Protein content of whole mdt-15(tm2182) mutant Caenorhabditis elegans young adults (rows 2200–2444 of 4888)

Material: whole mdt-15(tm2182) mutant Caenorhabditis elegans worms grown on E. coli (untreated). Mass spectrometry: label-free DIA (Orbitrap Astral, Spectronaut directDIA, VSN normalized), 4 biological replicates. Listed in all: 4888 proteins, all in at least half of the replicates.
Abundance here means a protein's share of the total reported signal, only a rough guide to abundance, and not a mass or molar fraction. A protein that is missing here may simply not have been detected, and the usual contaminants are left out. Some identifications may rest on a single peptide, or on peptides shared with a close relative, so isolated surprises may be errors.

Rank,Gene,Protein name,Amount (ppm),Seen in
2200,C29H12.2,Sugar phosphate transporter domain-containing protein,41,4/4
2201,CELE_Y71H2B.2,Phosphorylated adapter RNA export protein,41,4/4
2202,sut-6,FHA domain-containing protein,41,3/4
2203,R09H10.3,Probable 5-hydroxyisourate hydrolase R09H10.3,41,4/4
2204,CELE_T20F5.6,RING-type domain-containing protein,41,4/4
2205,czw-1,Centromere/kinetochore protein zw10 homolog,41,4/4
2206,pxn-1,Peroxidasin homolog pxn-1,41,4/4
2207,gldi-2,EGF-like domain-containing protein,41,4/4
2208,mask-1,Ankyrin repeat and KH domain-containing protein mask-1,41,4/4
2209,pfd-4,Probable prefoldin subunit 4,41,4/4
2210,fzo-1,Transmembrane GTPase fzo-1,41,4/4
2211,dhs-21,L-xylulose reductase,41,4/4
2212,lst-4,Sorting nexin lst-4,41,4/4
2213,ckc-1,ethanolamine kinase,41,4/4
2214,unc-11,Phosphatidylinositol-binding clathrin assembly protein unc-11,41,4/4
2215,CELE_F25H9.7,Succinate dehydrogenase assembly factor 3,41,4/4
2216,vms-1,tRNA endonuclease vms-1,41,4/4
2217,dylt-1,DYnein Light chain (Tctex type),41,4/4
2218,CELE_T24B8.3,Prothymosin alpha,41,4/4
2219,CELE_F58B3.4,NUC153 domain-containing protein,41,4/4
2220,ggtb-1,Probable geranylgeranyl transferase type-2 subunit beta,41,4/4
2221,tyr-4,ShKT domain-containing protein,41,4/4
2222,argk-1,arginine kinase,41,3/4
2223,CELE_Y54E10A.6,B3/B4 tRNA-binding domain-containing protein,41,4/4
2224,coq-8,"Atypical kinase coq-8, mitochondrial",41,4/4
2225,CELE_Y43F8C.7,ER membrane protein complex subunit 10,41,4/4
2226,rpoa-2,DNA-directed RNA polymerase I subunit RPA2 homolog,41,4/4
2227,snr-3,Probable small nuclear ribonucleoprotein Sm D1,41,4/4
2228,vha-1,V-type proton ATPase 16 kDa proteolipid subunit c 1,41,4/4
2229,metl-13,Methyltransferase domain-containing protein,41,4/4
2230,prx-3,Peroxisomal assembly protein PEX3,41,4/4
2231,tebp-2,Double-strand telomeric DNA-binding proteins 2,40,2/4
2232,mtr-4,mRNA transport homolog 4,40,4/4
2233,pqn-24,Prion-like-(Q/N-rich)-domain-bearing protein,40,4/4
2234,tut-1,Cytoplasmic tRNA 2-thiolation protein 1,40,4/4
2235,abtm-1,"Iron-sulfur clusters transporter ABCB7, mitochondrial",40,4/4
2236,CELE_F52C12.6,non-specific serine/threonine protein kinase,40,4/4
2237,apm-1,MHD domain-containing protein,40,4/4
2238,fahd-1,"Oxaloacetate tautomerase fahd-1, mitochondrial",40,4/4
2239,prx-19,Putative peroxisomal biogenesis factor 19,40,4/4
2240,miga-1,MItoGuArdin homolog,40,4/4
2241,gst-24,Glutathione S-transferase,40,4/4
2242,sars-2,serine--tRNA ligase,40,4/4
2243,acl-2,Putative 1-acyl-sn-glycerol-3-phosphate acyltransferase acl-2,40,4/4
2244,C14C10.5,Proteasome activator complex subunit 4,40,4/4
2245,lcmt-1,Leucine carboxyl methyltransferase 1,40,4/4
2246,CELE_F52E4.5,Fucose-specific lectin,40,4/4
2247,tba-7,Tubulin alpha chain,40,4/4
2248,mrpl-51,Large ribosomal subunit protein mL51,40,4/4
2249,dpy-11,Thioredoxin domain-containing protein,40,4/4
2250,C27F2.4,Methyltransferase BUD23,40,4/4
2251,cul-2,Cullin-2,40,4/4
2252,CELE_F29C6.1,TCTP domain-containing protein,40,4/4
2253,CELE_M7.8,N-acetyltransferase domain-containing protein,40,4/4
2254,npp-24,Protein npp-24,40,4/4
2255,disl-2,DIS3-like exonuclease 2,40,4/4
2256,cdl-1,Histone RNA hairpin-binding protein,40,4/4
2257,ltah-1.2,Peptidase M1 leukotriene A4 hydrolase/aminopeptidase C-terminal domain-containing protein,40,4/4
2258,lin-23,F-box/WD repeat-containing protein lin-23,40,4/4
2259,snu-66,SNU (Yeast Small NUclear ribonucleoprotein associated) homolog,40,4/4
2260,suf-1,Suppressor of forked domain-containing protein,40,4/4
2261,tin-10,Mitochondrial import inner membrane translocase subunit Tim10,40,4/4
2262,C44C10.9,CX domain-containing protein,40,4/4
2263,par-1,Serine/threonine-protein kinase par-1,40,4/4
2264,stdh-1,Putative steroid dehydrogenase 1,40,4/4
2265,spcs-3,Signal peptidase complex subunit 3,40,4/4
2266,lipl-1,Lipase lipl-1,40,4/4
2267,unc-33,Protein unc-33,39,4/4
2268,pycr-4,Putative pyrroline-5-carboxylate reductase 4,39,4/4
2269,luc-7L,LUC7-related splicing factor homolog,39,4/4
2270,lect-2,Leukocyte cell-derived chemotaxin-2 homolog,39,4/4
2271,cpz-2,cathepsin X,39,4/4
2272,mrpl-46,Large ribosomal subunit protein mL46,39,4/4
2273,CELE_T22B7.7,HotDog ACOT-type domain-containing protein,39,4/4
2274,otub-1,Ubiquitin thioesterase otubain-like,39,4/4
2275,rbm-25,RRM domain-containing protein,39,4/4
2276,CELE_T16G1.9,EIF3k,39,4/4
2277,puf-9,PUM-HD domain-containing protein,39,4/4
2278,mrpl-18,Large ribosomal subunit protein uL18m,39,4/4
2279,CELE_F17C8.9,Aspartate dehydrogenase domain-containing protein,39,4/4
2280,top-1,DNA topoisomerase 1,39,4/4
2281,C06H2.2,START domain-containing protein,39,4/4
2282,acl-7,Dihydroxyacetone phosphate acyltransferase,39,4/4
2283,F59B2.3,N-acetylglucosamine-6-phosphate deacetylase,39,4/4
2284,skr-4,Skp1-related protein,39,4/4
2285,lep-2,E3 ubiquitin-protein ligase makorin,39,4/4
2286,msp-152,Major sperm protein 152,39,4/4
2287,CELE_T12G3.4,Strictosidine synthase conserved region domain-containing protein,39,4/4
2288,rskn-2,Putative ribosomal protein S6 kinase alpha-2,39,4/4
2289,CELE_F38E9.1,PLCXc domain-containing protein,39,4/4
2290,tbb-6,Tubulin beta chain,39,4/4
2291,dod-18,Nucleotide PPase,39,4/4
2292,prmt-9,PRotein arginine MethylTransferase,39,4/4
2293,elpc-2,Elongator complex protein 2,39,4/4
2294,CELE_R186.8,"39S ribosomal protein L33, mitochondrial",39,4/4
2295,CELE_F55H12.4,DB domain-containing protein,39,4/4
2296,rbm-3.2,RRM domain-containing protein,39,4/4
2297,fntb-1,Protein farnesyltransferase subunit beta,39,4/4
2298,cest-32,Carboxylic ester hydrolase,39,4/4
2299,CELE_ZK1010.2,DUF155 domain-containing protein,39,4/4
2300,B0280.9,U3 small nucleolar RNA-associated protein 18 homolog,39,4/4
2301,rpl-29,60S ribosomal protein L29,39,4/4
2302,epg-3,Ectopic P granules protein 3,39,4/4
2303,Y39B6A.33,Ribosome biogenesis protein NOP53,38,4/4
2304,unc-37,Transcription factor unc-37,38,4/4
2305,spn-4,PIP-1,38,4/4
2306,CELE_F17C11.4,OB domain-containing protein,38,4/4
2307,ubh-1,Ubiquitin carboxyl-terminal hydrolase,38,4/4
2308,CELE_F30F8.9,Letm1 RBD domain-containing protein,38,4/4
2309,CELE_T24H7.9,GyrI-like small molecule binding domain-containing protein,38,4/4
2310,metl-18,protein-histidine N-methyltransferase,38,4/4
2311,C02B10.4,RRM domain-containing protein,38,4/4
2312,C16C10.8,Uncharacterized protein C16C10.8,38,4/4
2313,isw-1,Chromatin-remodeling complex ATPase chain isw-1,38,4/4
2314,ufc-1,Ubiquitin-fold modifier-conjugating enzyme 1,38,4/4
2315,arx-7,Actin-related protein 2/3 complex subunit 5,38,4/4
2316,T01D1.4,Probable inactive acireductone dioxygenase 1,38,4/4
2317,CELE_F35A5.8,SH3 domain-containing GRB2-like protein B1,38,4/4
2318,ifa-3,Intermediate filament protein ifa-3,38,4/4
2319,cec-1,Chromo domain-containing protein cec-1,38,4/4
2320,mesp-1,MEiotic SPindle,38,4/4
2321,saps-1,Serine/threonine-protein phosphatase 6 regulatory subunit,38,4/4
2322,Y66D12A.7,"Glutamyl-tRNA(Gln) amidotransferase subunit C, mitochondrial",38,4/4
2323,hat-1,Histone acetyltransferase type B catalytic subunit,38,4/4
2324,ndx-9,NAD-capped RNA hydrolase ndx-9,38,4/4
2325,fgt-1,Facilitated glucose transporter protein 1,38,4/4
2326,rplp-2.2,Large ribosomal subunit protein P2,38,4/4
2327,sftb-1,Splicing factor 3B subunit 1 domain-containing protein,38,4/4
2328,eel-1,HECT-type E3 ubiquitin transferase,38,4/4
2329,CELE_Y57G11C.40,DUF19 domain-containing protein,38,4/4
2330,ani-1,Anillin-like protein 1,37,4/4
2331,ify-1,Securin-like protein,37,4/4
2332,C53D6.7,Galectin,37,4/4
2333,CELE_F35C12.7,Activin_recp domain-containing protein,37,4/4
2334,puf-11,PUM-HD domain-containing protein,37,3/4
2335,mlcd-1,"Malonyl-CoA decarboxylase, mitochondrial",37,4/4
2336,CELE_F52B5.2,Protein kinase domain-containing protein,37,4/4
2337,syx-7,t-SNARE coiled-coil homology domain-containing protein,37,4/4
2338,B0564.2,Fe2OG dioxygenase domain-containing protein,37,4/4
2339,mrpl-4,Large ribosomal subunit protein uL4m,37,4/4
2340,CELE_W10C8.5,arginine kinase,37,4/4
2341,CELE_Y37E11B.5,tRNA-dihydrouridine(47) synthase,37,4/4
2342,cutc-1,Copper homeostasis protein cutC homolog,37,4/4
2343,stim-1,Stromal interaction molecule 1,37,4/4
2344,semo-1,Methanethiol oxidase,37,4/4
2345,tag-267,Major sperm protein,37,4/4
2346,rfp-1,E3 ubiquitin-protein ligase bre-1,37,4/4
2347,tin-44,Probable mitochondrial import inner membrane translocase subunit tin-44,37,4/4
2348,mrpl-19,Large ribosomal subunit protein bL19m,37,4/4
2349,F42H10.6,Putative esterase F42H10.6,37,4/4
2350,noah-2,PAN domain protein,37,4/4
2351,yif-1,Protein YIF1,37,4/4
2352,K11H12.1,Putative bolA-like protein K11H12.1,37,4/4
2353,retr-1,Retrotransposon-like protein 1,37,4/4
2354,egl-21,Carboxypeptidase E,37,4/4
2355,fbxa-64,F-box domain-containing protein,37,4/4
2356,rfc-4,Replication factor C subunit 4,37,4/4
2357,zig-11,Ig-like domain-containing protein,37,4/4
2358,C06E1.9,Uncharacterized protein C06E1.9,37,4/4
2359,mel-11,cGMP-dependent protein kinase interacting domain-containing protein,37,4/4
2360,pycr-1,pyrroline-5-carboxylate reductase,37,4/4
2361,plag-15,PhosphoLipase A2 Group,37,4/4
2362,CELE_F55B11.3,DUF19 domain-containing protein,37,4/4
2363,ntl-3,Not3 domain-containing protein,37,4/4
2364,ccf-1,CCR4-NOT transcription complex subunit 7,37,4/4
2365,CELE_H11E01.3,Serine-rich adhesin for platelets,37,4/4
2366,rep-1,Rab proteins geranylgeranyltransferase component A 1,37,4/4
2367,coa-5,Cytochrome c oxidase assembly factor 5,37,4/4
2368,riok-1,Serine/threonine-protein kinase RIO1,37,4/4
2369,vsra-1,Piwi domain-containing protein,37,4/4
2370,ndx-4,Bis(5'-nucleosyl)-tetraphosphatase [asymmetrical],36,4/4
2371,lron-9,ELRR (Extracellular Leucine-Rich Repeat) ONly,36,4/4
2372,lys-7,Lysozyme-like protein 7,36,4/4
2373,CELE_F41G3.6,DUF2013 domain-containing protein,36,4/4
2374,cku-70,Ku domain-containing protein,36,4/4
2375,sacm-1l,phosphatidylinositol-3-phosphatase,36,4/4
2376,F27D4.4,Zinc finger CCCH domain-containing protein 15 homolog,36,4/4
2377,mdt-10,Mediator of RNA polymerase II transcription subunit 10,36,4/4
2378,dcaf-13,DDB1- and CUL4-associated factor 13,36,4/4
2379,mrps-2,"28S ribosomal protein S2, mitochondrial",36,4/4
2380,sftb-6,Splicing factor 3B subunit 6-like protein,36,4/4
2381,efhd-1,EF-hand domain-containing protein,36,4/4
2382,nmrk-1,Molybdopterin synthase catalytic subunit,36,4/4
2383,mdt-19,Mediator of RNA polymerase II transcription subunit 19,36,4/4
2384,CELE_K05C4.5,WD_REPEATS_REGION domain-containing protein,36,4/4
2385,ddn-1,Protein containing ALS2cr12 (ALS2CR12) signature,36,4/4
2386,mrps-14,Small ribosomal subunit protein uS14m,36,4/4
2387,C55A6.6,"DeHydrogenases, Short chain",36,4/4
2388,dcp-66,Transcription factor dcp-66,36,4/4
2389,CELE_F56C9.10,BCAS3 domain-containing protein,36,4/4
2390,B0495.5,Uncharacterized protein B0495.5,36,4/4
2391,F13B12.1,IWS1-like protein,36,4/4
2392,mix-1,Mitotic chromosome and X-chromosome-associated protein mix-1,36,4/4
2393,F55F8.3,Periodic tryptophan protein 2 homolog,36,4/4
2394,hch-1,Zinc metalloproteinase nas-34,36,4/4
2395,CELE_K07C5.3,PARP-type domain-containing protein,36,4/4
2396,ZK643.5,Uncharacterized protein ZK643.5,36,4/4
2397,wdfy-2,WD repeat and FYVE domain-containing protein 2,36,4/4
2398,CELE_K03B4.1,Seryl-tRNA synthetase,36,4/4
2399,CELE_K11D12.7,BPTI/Kunitz inhibitor domain-containing protein,36,3/4
2400,praf-3,PRA1 family protein,36,4/4
2401,CELE_F44E7.9,Rab5-interacting protein,36,4/4
2402,pps-1,Bifunctional 3'-phosphoadenosine 5'-phosphosulfate synthase pps-1,36,4/4
2403,C18C4.7,Golgin-84,36,4/4
2404,sftb-2,PSP proline-rich domain-containing protein,36,4/4
2405,CELE_Y7A5A.1,FAD-binding PCMH-type domain-containing protein,36,4/4
2406,strl-1,Steroidogenic acute regulatory-like protein 1,36,4/4
2407,R102.4,Uncharacterized protein R102.4,36,4/4
2408,C45B2.2,Neuropeptide-Like Protein,36,4/4
2409,CELE_Y47G6A.18,Golgi phosphoprotein 3 homolog sauron,36,4/4
2410,cdd-1,Cytidine deaminase,36,4/4
2411,atg-18,Autophagy-related protein 18,36,4/4
2412,F25B5.3,Putative cytosolic 5'-nucleotidase 3,35,4/4
2413,tni-4,Troponin I 4,35,4/4
2414,fat-1,Omega-3 fatty acid desaturase fat-1,35,4/4
2415,rnp-1,RNA-binding protein rnp-1,35,4/4
2416,frg-1,Protein FRG1 homolog,35,4/4
2417,cec-5,Chromo domain-containing protein,35,4/4
2418,rpac-19,Probable DNA-directed RNA polymerases I and III subunit RPAC2,35,4/4
2419,unc-23,BAG domain-containing protein,35,4/4
2420,CELE_F42F12.4,Acireductone dioxygenase,35,4/4
2421,uso-1,Uso1_p115_head domain-containing protein,35,4/4
2422,algn-2,"Alpha-1,3/1,6-mannosyltransferase ALG2",35,4/4
2423,ttr-7,Transthyretin-like family protein,35,4/4
2424,hmgs-1,Hydroxymethylglutaryl-CoA synthase,35,4/4
2425,xpo-1,Importin N-terminal domain-containing protein,35,4/4
2426,haf-9,ABC-type antigen peptide transporter,35,4/4
2427,C07D10.5,PAP-associated domain-containing protein,35,4/4
2428,henn-1,Small RNA 2'-O-methyltransferase,35,4/4
2429,dbr-1,Lariat debranching enzyme,35,4/4
2430,noah-1,NOmpA Homolog (Drosophila nompA: no mechanoreceptor potential A),35,4/4
2431,hxk-1,Phosphotransferase,35,4/4
2432,zig-9,Ig-like domain-containing protein,35,3/4
2433,acox-1.5,Probable acyl-coenzyme A oxidase acox-1.5,35,4/4
2434,CELE_Y41E3.7,Golgi resident protein GCP60,35,4/4
2435,CELE_VM106R.1,BTB domain-containing protein,35,3/4
2436,prp-3,U4/U6 small nuclear ribonucleoprotein Prp3,35,4/4
2437,klo-2,Glycoside hydrolase family 1 protein,35,4/4
2438,CELE_ZC434.9,ShKT domain-containing protein,35,4/4
2439,CELE_F25G6.9,Signal recognition particle 14 kDa protein,35,4/4
2440,CELE_ZK899.2,Acyltransferase 3 domain-containing protein,35,4/4
2441,smgl-1,Neuroblastoma-amplified sequence,35,4/4
2442,sfxn-1.5,Sidoreflexin,35,4/4
2443,ipla-6,PNPLA domain-containing protein,35,4/4
2444,mrpl-45,Large ribosomal subunit protein mL45,35,4/4